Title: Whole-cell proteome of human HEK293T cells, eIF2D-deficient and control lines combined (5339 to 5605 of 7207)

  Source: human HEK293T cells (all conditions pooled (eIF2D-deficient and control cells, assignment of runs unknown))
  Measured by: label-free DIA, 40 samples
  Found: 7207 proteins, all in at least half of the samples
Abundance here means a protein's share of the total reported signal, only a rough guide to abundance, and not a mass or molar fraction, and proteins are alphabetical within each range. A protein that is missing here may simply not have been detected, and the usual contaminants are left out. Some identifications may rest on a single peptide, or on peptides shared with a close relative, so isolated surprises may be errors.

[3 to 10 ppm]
gene name	name
ABHD5	1-acylglycerol-3-phosphate O-acyltransferase ABHD5
ABHD6	Monoacylglycerol lipase ABHD6
ACBD5	Acyl-CoA-binding domain-containing protein 5
ADA	Adenosine deaminase
ADAM17	Disintegrin and metalloproteinase domain-containing protein 17
AGPAT5	1-acyl-sn-glycerol-3-phosphate acyltransferase epsilon
ALKBH7	Alpha-ketoglutarate-dependent dioxygenase alkB homolog 7, mitochondrial
ANKRD46	Ankyrin repeat domain-containing protein 46
ANKRD49	Ankyrin repeat domain-containing protein 49
ANO6	Anoctamin-6
AP4S1	AP-4 complex subunit sigma-1
AP5B1	AP-5 complex subunit beta-1
APC	Adenomatous polyposis coli protein
ARF1	ADP-ribosylation factor 1
ARHGEF11	Rho guanine nucleotide exchange factor 11
ARL6IP1	ADP-ribosylation factor-like protein 6-interacting protein 1
ASF1A	Histone chaperone ASF1A
ASPSCR1	Tether containing UBX domain for GLUT4
ATG4B	Cysteine protease ATG4B
ATL2	Atlastin-2
ATP7B	Copper-transporting ATPase 2
ATRIP	ATR-interacting protein
BAG4	BAG family molecular chaperone regulator 4
BASP1	Brain acid soluble protein 1
BCAM	Basal cell adhesion molecule
BLOC1S4	Biogenesis of lysosome-related organelles complex 1 subunit 4
BOD1	Biorientation of chromosomes in cell division protein 1
BRCA1	Breast cancer type 1 susceptibility protein
BRD9	Bromodomain-containing protein 9
BRPF1	Peregrin
BUD23	18S rRNA (guanine-N(7))-methyltransferase
CAAP1	Caspase activity and apoptosis inhibitor 1
CAMKK1	Calcium/calmodulin-dependent protein kinase kinase 1
CAMKK2	Calcium/calmodulin-dependent protein kinase kinase 2
CASP3	Caspase-3
CCDC138	Coiled-coil domain-containing protein 138
CCNQ	Cyclin-Q
CDCA2	Cell division cycle-associated protein 2
CDPF1	Cysteine-rich DPF motif domain-containing protein 1
CEMIP2	Cell surface hyaluronidase CEMIP2
CEP76	Centrosomal protein of 76 kDa
CHAC2	Glutathione-specific gamma-glutamylcyclotransferase 2
CHPF2	Chondroitin sulfate glucuronyltransferase
CLN6	Ceroid-lipofuscinosis neuronal protein 6
COPRS	Coordinator of PRMT5 and differentiation stimulator
COTL1	Coactosin-like protein
CRADD	Death domain-containing protein CRADD
CRELD2	Protein disulfide isomerase CRELD2
CTNNAL1	Alpha-catulin
CYC1	Cytochrome c1, heme protein, mitochondrial
DAGLB	Diacylglycerol lipase-beta
DCAF11	DDB1- and CUL4-associated factor 11
DDB2	DNA damage-binding protein 2
DEDD/CUEDC1	Death effector domain-containing protein
DMWD	Dystrophia myotonica WD repeat-containing protein
DOCK5	Dedicator of cytokinesis protein 5
DPH7	Diphthine methyltransferase
DPY30	Protein dpy-30 homolog
DTWD2	tRNA-uridine aminocarboxypropyltransferase 2
DUSP11	RNA/RNP complex-1-interacting phosphatase
DVL1/DVL1P1	Segment polarity protein dishevelled homolog DVL-1
EAF1	ELL-associated factor 1
EFHD1	EF-hand domain-containing protein D1
ELP4	Elongator complex protein 4
EPHA4	Ephrin type-A receptor 4
EPHX2	Bifunctional epoxide hydrolase 2
ERCC1	DNA excision repair protein ERCC-1
ESRP2	Epithelial splicing regulatory protein 2
ESRRA	Steroid hormone receptor ERR1
EYA4	Protein phosphatase EYA4
FADD	FAS-associated death domain protein
FAM120C	Constitutive coactivator of PPAR-gamma-like protein 2
FAM169A	Soluble lamin-associated protein of 75 kDa
FAR2	Fatty acyl-CoA reductase 2
FARP1	FERM, ARHGEF and pleckstrin domain-containing protein 1
FGFR1OP2	FGFR1 oncogene partner 2
FHL3	Four and a half LIM domains protein 3
FIRRM	FIGNL1-interacting regulator of recombination and mitosis
FMNL2	Formin-like protein 2
FPGT	Fucose-1-phosphate guanylyltransferase
FRMD8	FERM domain-containing protein 8
FYTTD1	UAP56-interacting factor
GALK2	N-acetylgalactosamine kinase
GID4	Glucose-induced degradation protein 4 homolog
GIT2	ARF GTPase-activating protein GIT2
GNPDA2	Glucosamine-6-phosphate deaminase 2
GOSR2	Golgi SNAP receptor complex member 2
GPAT3	Glycerol-3-phosphate acyltransferase 3
GPC6	Glypican-6
GPM6A	Neuronal membrane glycoprotein M6-a
GSTCD	Glutathione S-transferase C-terminal domain-containing protein
HECTD4	Probable E3 ubiquitin-protein ligase HECTD4
HEY1	Hairy/enhancer-of-split related with YRPW motif protein 1
HOMEZ	Homeobox and leucine zipper protein Homez
HPCAL4	Hippocalcin-like protein 4
HPS3	BLOC-2 complex member HPS3
HUS1	Checkpoint protein HUS1
ID4	DNA-binding protein inhibitor ID-4
IFRD1	Interferon-related developmental regulator 1
INPP4A	Inositol polyphosphate-4-phosphatase type I A
INPP5F	Phosphatidylinositide phosphatase SAC2
INPP5J	Phosphatidylinositol 4,5-bisphosphate 5-phosphatase A
INSR	Insulin receptor
IPO13	Importin-13
IQSEC1	IQ motif and SEC7 domain-containing protein 1
IRF2BPL	Probable E3 ubiquitin-protein ligase IRF2BPL
IRF3	Interferon regulatory factor 3
ITFG1	T-cell immunomodulatory protein
KAT14	Cysteine-rich protein 2-binding protein
KATNB1	Katanin p80 WD40 repeat-containing subunit B1
KBTBD8	Kelch repeat and BTB domain-containing protein 8
KCTD9	BTB/POZ domain-containing protein KCTD9
KDM5B	Lysine-specific demethylase 5B
KHK	Ketohexokinase
KLHL12	Kelch-like protein 12
KLHL22	Kelch-like protein 22
KMT2C	Histone-lysine N-methyltransferase 2C
LCOR	Ligand-dependent corepressor
LMO7	LIM domain only protein 7
LYRM4	LYR motif-containing protein 4
MANEA	Glycoprotein endo-alpha-1,2-mannosidase
MARK1	Serine/threonine-protein kinase MARK1
MASTL	Serine/threonine-protein kinase greatwall
MEAK7	MTOR-associated protein MEAK7
MED11	Mediator of RNA polymerase II transcription subunit 11
MEF2D	Myocyte-specific enhancer factor 2D
MELK	Maternal embryonic leucine zipper kinase
METTL26	Methyltransferase-like 26
MFSD8	Major facilitator superfamily domain-containing protein 8
MLLT11	Protein AF1q
MPLKIP	M-phase-specific PLK1-interacting protein
MRPL51	Large ribosomal subunit protein mL51
MRPL52	Large ribosomal subunit protein mL52
MRTFB	Myocardin-related transcription factor B
MYBL2	Myb-related protein B
MYSM1	Deubiquitinase MYSM1
NADK	NAD kinase
NADSYN1	Glutamine-dependent NAD(+) synthetase
NAPG	Gamma-soluble NSF attachment protein
NAT14	Probable N-acetyltransferase 14
NCK2	Cytoplasmic protein NCK2
NCOA6	Nuclear receptor coactivator 6
NCS1	Neuronal calcium sensor 1
NDUFA7	NADH dehydrogenase [ubiquinone] 1 alpha subcomplex subunit 7
NECTIN3	Nectin-3
NFIC/NFIX	Nuclear factor 1 C-type
NFKB1	Nuclear factor NF-kappa-B p105 subunit
NFKB2	Nuclear factor NF-kappa-B p100 subunit
NID1	Nidogen-1
NPHP4	Nephrocystin-4
NR2C2	Nuclear receptor subfamily 2 group C member 2
NUBPL	Iron-sulfur cluster transfer protein NUBPL
OSBPL2	Oxysterol-binding protein-related protein 2
OTULINL	Inactive ubiquitin thioesterase OTULINL
OXR1	Oxidation resistance protein 1
PACS1	Phosphofurin acidic cluster sorting protein 1
PATJ	InaD-like protein
PBX2	Pre-B-cell leukemia transcription factor 2
PDP1	[Pyruvate dehydrogenase [acetyl-transferring]]-phosphatase 1, mitochondrial
PGGT1B	Geranylgeranyl transferase type-1 subunit beta
PHRF1	PHD and RING finger domain-containing protein 1
PIK3CA	Phosphatidylinositol 4,5-bisphosphate 3-kinase catalytic subunit alpha isoform
PJA2	E3 ubiquitin-protein ligase Praja-2
PKN3	Serine/threonine-protein kinase N3
PLEKHA2	Pleckstrin homology domain-containing family A member 2
PNPLA8	Calcium-independent phospholipase A2-gamma
POFUT2	GDP-fucose protein O-fucosyltransferase 2
PPM1A	Protein phosphatase 1A
PPM1L	Protein phosphatase 1L
PPP1R14A	Protein phosphatase 1 regulatory subunit 14A
PRMT6	Protein arginine N-methyltransferase 6
PSRC1	Proline/serine-rich coiled-coil protein 1
PTPMT1	Phosphatidylglycerophosphatase and protein-tyrosine phosphatase 1
PTRH1	Peptidyl-tRNA hydrolase
PUS7L	Pseudouridylate synthase PUS7L
PUSL1	tRNA pseudouridine synthase-like 1
PWWP3A	PWWP domain-containing DNA repair factor 3A
RAB2B	Ras-related protein Rab-2B
RAD51	DNA repair protein RAD51 homolog 1
RAD51B	DNA repair protein RAD51 homolog 2
RALBP1	RalA-binding protein 1
RAPGEF1	Rap guanine nucleotide exchange factor 1
RBL1	Retinoblastoma-like protein 1
RBP1	Retinol-binding protein 1
RFXAP	Regulatory factor X-associated protein
RHOB	Rho-related GTP-binding protein RhoB
RWDD4	RWD domain-containing protein 4
RYR3	Ryanodine receptor 3
SCLT1	Sodium channel and clathrin linker 1
SCO2	Protein SCO2 homolog, mitochondrial
SCYL3	Protein-associating with the carboxyl-terminal domain of ezrin
SDHD	Succinate dehydrogenase [ubiquinone] cytochrome b small subunit, mitochondrial
SEC62	Translocation protein SEC62
SENP2	Sentrin-specific protease 2
SFT2D3	Vesicle transport protein SFT2C
SHKBP1	SH3KBP1-binding protein 1
SLBP	Histone RNA hairpin-binding protein
SLC17A5	Sialin
SLC18B1	MFS-type transporter SLC18B1
SLC25A25	Mitochondrial adenyl nucleotide antiporter SLC25A25
SLC25A32	Solute carrier family 25 member 32
SLC38A1	Sodium-coupled neutral amino acid symporter 1
SLIT1	Slit homolog 1 protein
SMG5	Nonsense-mediated mRNA decay factor SMG5
SMG7	Nonsense-mediated mRNA decay factor SMG7
SMPD1	Sphingomyelin phosphodiesterase
SP1	Transcription factor Sp1
SP3	Transcription factor Sp3
SPRTN	DNA-dependent metalloprotease SPRTN
STARD7	StAR-related lipid transfer protein 7, mitochondrial
STXBP1	Syntaxin-binding protein 1
SULT1A1	Sulfotransferase 1A1
SUPT20H	Transcription factor SPT20 homolog
SURF2	Surfeit locus protein 2
SYDE1	Rho GTPase-activating protein SYDE1
SYNE1	Nesprin-1
SZT2	KICSTOR complex protein SZT2
TANC1	Protein TANC1
TAPT1	Transmembrane anterior posterior transformation protein 1 homolog
TBC1D10A	TBC1 domain family member 10A
TCF12	Transcription factor 12
TCP11L1	T-complex protein 11-like protein 1
TDRD7	Tudor domain-containing protein 7
TENT2	Poly(A) RNA polymerase GLD2
TK2	Thymidine kinase 2, mitochondrial
TMED2	Transmembrane emp24 domain-containing protein 2
TMEM237	Transmembrane protein 237
TNIP1	TNFAIP3-interacting protein 1
TNRC6A	Trinucleotide repeat-containing gene 6A protein
TRAPPC13	Trafficking protein particle complex subunit 13
TRIM3	Tripartite motif-containing protein 3
TRIOBP	TRIO and F-actin-binding protein
TRPS1	Zinc finger transcription factor Trps1
TRPT1	tRNA 2'-phosphotransferase 1
TTC12	Tetratricopeptide repeat protein 12
TTC21B	Tetratricopeptide repeat protein 21B
TTC39C	Tetratricopeptide repeat protein 39C
TTLL4	Tubulin monoglutamylase TTLL4
TUBGCP6	Gamma-tubulin complex component 6
TXNRD2	Thioredoxin reductase 2, mitochondrial
UACA	Uveal autoantigen with coiled-coil domains and ankyrin repeats
UBE3B	Ubiquitin-protein ligase E3B
UIMC1	BRCA1-A complex subunit RAP80
UPRT	Uracil phosphoribosyltransferase homolog
USP3	Ubiquitin carboxyl-terminal hydrolase 3
VAMP4	Vesicle-associated membrane protein 4
VPS26C	Vacuolar protein sorting-associated protein 26C
VPS37B	Vacuolar protein sorting-associated protein 37B
VPS41	Vacuolar protein sorting-associated protein 41 homolog
WAC	WW domain-containing adapter protein with coiled-coil
WASL	Actin nucleation-promoting factor WASL
WDR37	WD repeat-containing protein 37
WIPI2	WD repeat domain phosphoinositide-interacting protein 2
WNT5A	Protein Wnt-5a
XRCC4	DNA repair protein XRCC4
XYLT2	Xylosyltransferase 2
YJU2B	Probable splicing factor YJU2B
YOD1	Ubiquitin thioesterase OTU1
ZBTB1	Zinc finger and BTB domain-containing protein 1
ZBTB2	Zinc finger and BTB domain-containing protein 2
ZFHX4	Zinc finger homeobox protein 4
ZMIZ1	Zinc finger MIZ domain-containing protein 1
ZNF330	Zinc finger protein 330
ZNF431	Zinc finger protein 431
ZNF512B	Zinc finger protein 512B
ZNF639	Zinc finger protein 639
ZNHIT3	Zinc finger HIT domain-containing protein 3